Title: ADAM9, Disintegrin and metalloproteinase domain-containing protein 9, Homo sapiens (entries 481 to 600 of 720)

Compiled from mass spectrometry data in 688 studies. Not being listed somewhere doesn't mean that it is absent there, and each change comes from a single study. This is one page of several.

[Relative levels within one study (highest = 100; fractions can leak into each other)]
• hepatic stellate cells 100, liver sinusoidal endothelial cells 61, Kupffer cells 31
• foreskin fibroblasts 100, embryoid bodies 16, induced pluripotent stem cells 13
• HT-29 cells 100, RKO cells 46, induced pluripotent stem cells 20
• foreskin fibroblasts 100, embryoid bodies 35, embryonic stem cells 27
• foreskin fibroblasts 100, embryoid bodies 54, embryonic stem cells 32
• TOM-1 cells cell surface 100, SEM cells cell surface 87, REH cells cell surface 71, EBV B lymphoblastoid cells cell surface 41, down to BV-173 cells cell surface 14
• SH-4 cells 100, RPMI-7951 cells 58, SK-MEL-1 cells 44, SK-MEL-3 cells 33, down to G-361 cells 11
• ALL-PO cells 100, SEM cells 86, NALL-1 cells 83, CCRF-SB cells 77, down to PEER cells 21
• SU.86.86 cells 100, KYSE-270 cells 15, TT cells 8, COR-L24 cells 5
• HUVEC 100, iPSC-derived endothelial cells 86, induced pluripotent stem cells 6
• SK-N-AS cells 100, CAL-33 cells 59, HEK293T cells 28, Jurkat cells 12
• RPE1 cells 100, HCT116 cells 52, U2OS cells 42, HEK293T cells 16
• PH5CH hepatocytes 100, Huh7 cells 100, HLF cells 98, HLE cells 95, down to SNU-182 cells 17
• NCI-H1975 cells 100, SK-MEL-147 cells 90, A431 cells 69, NCI-H2030 cells 57, down to Jurkat cells 9
• colorectal cancer cell lines culture medium 100, cancer-associated fibroblasts culture medium 82, lung cancer cell lines culture medium 56, pancreatic cancer cell lines culture medium 41
• HPAC cells 100, SW1990 cells 59, Panc 10.05 cells 45, AsPC-1 cells 39, down to PANC-1 cells 26
• GAMG cells 100, RKO cells 69, A549 cells 68, LNCaP cells 58, down to Jurkat cells 2
• PH5CH-LTm cells 100, Huh7 cells 89, PH5CH cells 88, HLF cells 87, down to SNU-182 cells 15
• NCI-H1975 cells culture medium 100, NCI-H1437 cells culture medium 64, NCI-H23 cells culture medium 18
• GIN31 cells 100, astrocytes 99, GIN8 cells 58, GIN28 cells 34
• GIN31 cells membranes 100, astrocytes membranes 87, GIN8 cells membranes 60, GIN28 cells membranes 36
• IGROV1 cells 100, SK-OV-3 cells 98, ES-2 cells 98, JHOC-5 cells 81, down to KURAMOCHI cells 24
• BT-549 cells 100, MDA-MB-231 cells 32, MCF10A cells 13
• fractions of HEK293T cells: REEP5-positive ER membrane vesicles 100, microsomes 38, whole 12
• fractions of HEK293T cells: SEC61b-positive ER membrane vesicles 100, microsomes 48, whole 18

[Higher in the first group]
• human A673 Ewing sarcoma cells | 3D culture vs 2D adherent culture, control shGFP cells | 1.4× (n=3)
• primary B cells isolated from human peripheral blood and cultured | EBV infection (4 days) vs uninfected | 2.5× (n=3)
• primary B cells isolated from human peripheral blood and cultured | EBV infection (7 days) vs uninfected | 2.8× (n=3)
• primary B cells isolated from human peripheral blood and cultured | EBV infection (14 days) vs uninfected | 4.1× (n=3)
• primary B cells isolated from human peripheral blood and cultured | EBV infection (28 days) vs uninfected | 6.4× (n=3)
• human BT-549 breast cancer cells vs human MCF-10A breast epithelial cells | BT-549 triple-negative breast cancer cells vs non-tumorigenic MCF-10A cells | 7.5× (n=9)
• primary human intrahepatic cholangiocytes grown in culture | 3 µM Compound X (18 h) vs DMSO vehicle | 1.5× (n=3)
• primary human coronary artery endothelial cells cultured for 7 days | 1% O2 vs 20% O2 for 7 days | 2.6× (n=5)
• cultured human cells | STM METTL3 inhibitor vs DMSO | 1.4× (n=4)
• serum-free conditioned medium (secretome) of human DLD1 colorectal cancer cells | TXNIP knockout vs non-targeting control | 1.7× (n=3)
• embryoid bodies differentiated from human HS980 embryonic stem cells vs human HS980 embryonic stem cells | embryoid body differentiation vs undifferentiated stem cells | 1.7× (n=3)
• microdissected parenchymal regions of pancreas from pancreatic ductal adenocarcinoma patients | neoplastic parenchyma vs histologically healthy acinar parenchyma | 5.6× (n=9)
• human Hap1 cells | chloroquine vs untreated, both DDI2 knockout | 1.9× (n=2)
• human HCC827 lung adenocarcinoma cells | gefitinib-resistant HCC827/GR vs parental HCC827 | 1.9× (n=3)
• human HEK293T cells | OX40L overexpression vs wild type | quantified only in OX40L cells (n=4)
• lysosomes purified from human HEK293T cells | LYSET knockout vs wild type | 15× (n=3)
• human Hep3B hepatoma cells with endogenous PNPLA3 (HiBiT-tagged) | PNPLA3-I148M vs wild-type PNPLA3 | 1.3× (n=8)
• human Hep3B hepatoma cells with endogenous PNPLA3 (HiBiT-tagged) | PNPLA3-I148M vs wild-type PNPLA3, both treated with oleic acid for 16 h | 1.3× (n=8)
• human HFFF-TERT fibroblasts | MG132 (from 2 h after infection) vs no MG132, in vaccinia virus infection at 12 h | 1.8× (n=3)
• human HT-1080 fibrosarcoma cells | RSL3 vs vehicle (DMSO) | 1.3× (n=3)
• induced hepatocytes differentiated from human iPSCs in culture vs human induced pluripotent stem cells | induced hepatocytes vs iPSCs, both control | 11× (n=5)
• H9 human embryonic stem cells differentiating into induced neurons by NGN2 induction | day 1 vs day 0 of neuronal differentiation | 2.9× (n=2)
• H9 human embryonic stem cells differentiating into induced neurons by NGN2 induction | day 2 vs day 0 of neuronal differentiation | 3.6× (n=2)
• H9 human embryonic stem cells differentiating into induced neurons by NGN2 induction | day 4 vs day 0 of neuronal differentiation | 3.2× (n=2)
• H9 human embryonic stem cells differentiating into induced neurons by NGN2 induction | day 6 vs day 0 of neuronal differentiation | 3× (n=2); this study has 5 more such comparisons
• human iPSC-derived cardiomyocytes | day 60 vs day 5 of maturation, cTnC D65A mutant | 3.5× (n=3)
• human iPSC-derived endothelial cells vs human induced pluripotent stem cells | iPSC-derived endothelial cells (day 21) vs undifferentiated iPSCs | 12× (n=3)
• human induced pluripotent stem cells differentiated into keratinocytes in culture | day 17 of differentiation vs day 0 | 4.2× (n=5)
• human KOLF2.1J iPSCs differentiated into neurons in culture | day 3 of neuronal differentiation vs undifferentiated iPSCs | 2.4× (n=5)
• human KOLF2.1J iPSCs differentiated into neurons in culture | day 7 of neuronal differentiation vs undifferentiated iPSCs | 2.4× (n=5)
• human KOLF2.1J iPSCs differentiated into neurons in culture | day 10 of neuronal differentiation vs undifferentiated iPSCs | 2.5× (n=5)
• human KOLF2.1J iPSCs differentiated into neurons in culture | day 14 of neuronal differentiation vs undifferentiated iPSCs | 2.3× (n=5)
• human Ff-I01 iPSCs differentiated into hepatocyte-like cells in 2D culture | day 4 of differentiation vs day 0 iPSCs | 1.4× (n=2)
• human Ff-I01 iPSCs differentiated into hepatocyte-like cells in 2D culture | day 7 of differentiation vs day 0 iPSCs | 1.7× (n=3)
• human Ff-I01 iPSCs differentiated into hepatocyte-like cells in 2D culture | day 9 of differentiation vs day 0 iPSCs | 2× (n=3)
• human Ff-I01 iPSCs differentiated into hepatocyte-like cells in 2D culture | day 11 of differentiation vs day 0 iPSCs | 3.7× (n=3); this study has 3 more such comparisons
• NP-40-soluble proteins of human K562 cells | heat shock (0 h recovery) vs mock shock | 1.4× (n=3)
• lysosomes isolated by Lyso-IP from human K562 CRISPRi cells (total lysosomal extract) | ATP6V1E1 knockdown vs non-targeting control | 4.2× (n=3)
• human LNCaP prostate cancer cells vs human RWPE-1 benign prostate epithelial cells | LNCaP prostate cancer cells vs benign RWPE-1 cells, both in MEM | 1.7× (n=3)
• human LNCaP cells grown in charcoal-stripped serum medium | 10 nM R1881 vs ethanol vehicle | 2.5× (n=3)
• membrane proteins from human lung adenocarcinoma cell lines | CL1-5 cell line vs CL1-0 cell line | 2× (n=3)
• human MCF7 breast cancer cells | STARD7 shRNA knockdown vs control shRNA | 1.6× (n=3)
• human MCF7 breast cancer cells | tamoxifen-resistant (TAMR) vs parental, both serum-starved and unstimulated | 1.8× (n=3)
• human MCF7 breast cancer cells | tamoxifen-resistant (TAMR) cells with 4-hydroxytamoxifen vs parental cells in normal medium | 1.5× (n=3)
• human MDA-MB-231 triple-negative breast cancer cells | cisplatin-resistant vs cisplatin-sensitive | 1.9× (n=3)
• human MDA-MB-231 breast cancer cells | palbociclib (7 days) vs DMSO, in serum-containing medium | 1.9× (n=2)
• human MDA-MB-231 breast cancer cells | palbociclib (7 days) vs DMSO, serum-free medium for the last 24 h | 1.7× (n=3)
• human MDA-MB-231 breast cancer cells vs human MCF-10A breast epithelial cells | MDA-MB-231 triple-negative breast cancer cells vs non-tumorigenic MCF-10A cells | 2.4× (n=9)
• human MDA-MB-231 triple-negative breast cancer cells | radioresistant vs parental (radiosensitive) | 2.1× (n=3)
• primary human monocyte-derived macrophages differentiated in vitro from blood CD14+ monocytes | M2c (M-CSF, then IL-10) vs M1 (GM-CSF, then LPS and IFN-γ) | 1.9× (n=4)
• conditioned medium of immortalized Duchenne muscular dystrophy human myotubes | TGFb1 (20 ng/ml, 5 h) vs untreated, both with control siRNA | 2.7× (n=3)
• human PANC-1 pancreatic cancer cells | PRLX-93936 (500 nM, 10 h) vs DMSO | 1.6× (n=3)
• pancreatic cells differentiated in vitro from human embryonic stem cell line HUES8 | day 59 duct-like organoids vs day 13 pancreatic progenitors | 1.9× (n=3)
• human RD-ES Ewing sarcoma cells with doxycycline-inducible EWSR1-FLI1 shRNA | doxycycline-induced EWSR1-FLI1 knockdown vs untreated | 1.7× (n=3)
• human ReNcell neural stem cells differentiated into neurons | day 8 vs day 0 of neuronal induction, 2D culture | 1.5× (n=2)
• human ReNcell neural stem cells differentiated into neurons | day 18 vs day 0 of neuronal induction, 2D culture | 1.5× (n=2)
• human induced pluripotent stem cell-derived retinal pigment epithelium monolayers | 48 h after enzymatic dissociation vs undissociated monolayer | 1.3× (n=3)
• human SEM B-cell acute lymphoblastic leukemia cells carrying an auxin-inducible degron on CTCF | CTCF degradation by IAA (48 h) vs untreated | 1.6× (n=3)
• human SH-SY5Y neuroblastoma cells | retinoic acid in 10% FBS for 6 days vs undifferentiated | 3.6× (n=3)
• human SKOV3-IP1 ovarian cancer cells | 500 nM decitabine vs untreated | 2× (n=3)
• in vitro stimulated primary human T cells | chronic vs acute stimulation at day 8 | 3.9× (n=3)
• PMA-differentiated human THP-1 macrophages vs human THP-1 cells | PMA-differentiated M0 macrophages vs undifferentiated THP-1 monocytes | 2.6× (n=3)
• small extracellular vesicles from human triple-negative breast cancer cells | chloroquine vs untreated | 1.3× (n=3)
• small extracellular vesicles from human triple-negative breast cancer cells | chloroquine vs untreated, both in MAP1LC3B knockout | 1.4× (n=2)
• human naive pluripotent stem cells differentiated in 2D culture toward trophectoderm | 2% DMSO vs N2B27 medium without DMSO | 1.6×
• human VCaP prostate cancer cells after 2 days in hormone-deprived medium | 1 nM R1881 for 28 h vs DMSO | 1.6× (n=3)
• human VL-17A cells (HepG2 derivative overexpressing alcohol dehydrogenase and CYP2E1) | 100 mM ethanol for 48 h vs untreated | 1.7× (n=5)

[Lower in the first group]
• human A549 cells | influenza A virus infection (18 h) vs mock | 1.7× (n=3)
• human Calu-3 cells | SARS-CoV-2 infection (24 h) vs mock | 1.6× (n=3)
• cerebrospinal fluid from human patients | subarachnoid hemorrhage vs control | 1.5× (n=4)
• CT5-3hTERT cancer-associated fibroblast spheroids | omipalisib vs DMSO | 1.5× (n=3)
• human neural stem cells differentiated in culture for 14 days vs human neural stem cells in culture | 14 days of differentiation (PBS) vs undifferentiated | 2× (n=3)
• human neocortex-derived neuroepithelial stem cell cultures | 30 days of differentiation vs undifferentiated stem cells | 2.9× (n=3)
• human neocortex-derived neuroepithelial stem cell cultures | 60 days of differentiation vs undifferentiated stem cells | 2.2× (n=3)
• human neocortex-derived neuroepithelial stem cell cultures | 90 days of differentiation vs undifferentiated stem cells | 2.8× (n=3)
• human neocortex-derived neuroepithelial stem cell cultures | 120 days of differentiation vs undifferentiated stem cells | 2× (n=2)
• conditioned medium of human DiFi colorectal cancer cells | 3D bioreactor vs 2D plate culture, supermeres | quantified only in Supermere 2D (n=3)
• patient-derived GNS166 glioma stem cells cultured as adherent neural stem cell cultures | 5 µM FRB44 vs untreated | 1.6× (n=4)
• patient-derived GNS166 glioma stem cells cultured as adherent neural stem cell cultures | 5 µM FRB56 vs untreated | 2.2× (n=4)
• human HEK293 wild-type cells | hypoxia (1% O2, 1 week) vs normoxia (21% O2) | 1.7× (n=3)
• human HEK293T cells | MARCHF6 knockout vs non-targeting control | 1.3× (n=3)
• hepatic progenitor cells (day 9 of differentiation) derived from human embryonic stem cells | HNF4A DNA-binding domain deletion vs wild type, at day 9 | 1.9× (n=4)
• human HFFF-TERT fibroblasts | vaccinia virus 12 h vs 18 h mock | 1.3× (n=3)
• human HFFF-TERT fibroblasts | vaccinia virus 18 h vs 18 h mock | 1.5× (n=3)
• human HFFF-TERT fibroblasts, cell-surface glycoprotein enrichment | vaccinia virus infection (18 h) vs mock | 1.5× (n=2)
• human HFFF-TERT telomerase-immortalised foreskin fibroblasts | MVA infection (8 h) vs mock-infected | 1.4× (n=2)
• human HFFF-TERT telomerase-immortalised foreskin fibroblasts | MVA infection (12 h) vs mock-infected | 1.5× (n=2)
• human HFFF-TERT telomerase-immortalised foreskin fibroblasts | MVA infection (18 h) vs mock-infected | 1.6× (n=2)
• human HFFF-TERT telomerase-immortalised foreskin fibroblasts | MVA infection with cytosine arabinoside (18 h) vs mock-infected | 1.6× (n=2)
• human induced pluripotent stem cells 201B7 vs human dermal fibroblasts HDF1388 in culture | iPSC 201B7 vs parental dermal fibroblasts | 9.5× (n=3)
• small extracellular vesicles from the supernatant of human iPSC-derived astrocytes | TNFα and IL-1β stimulation (14 days) vs unstimulated | 1.7× (n=5)
• human jejunal enteroids derived from adult stem cells | basal-out suspension culture vs Matrigel culture, both in differentiation medium for 6 days | 1.8× (n=4)
• immortalized human KM155C25 skeletal muscle satellite cells | differentiation day 1 (24 h) vs proliferating myoblasts (day -1) | 1.4× (n=3)
• immortalized human KM155C25 skeletal muscle satellite cells | differentiation day 2 (48 h) vs proliferating myoblasts (day -1) | 2× (n=3)
• immortalized human KM155C25 skeletal muscle satellite cells | differentiation day 3 (72 h) vs proliferating myoblasts (day -1) | 2.6× (n=3)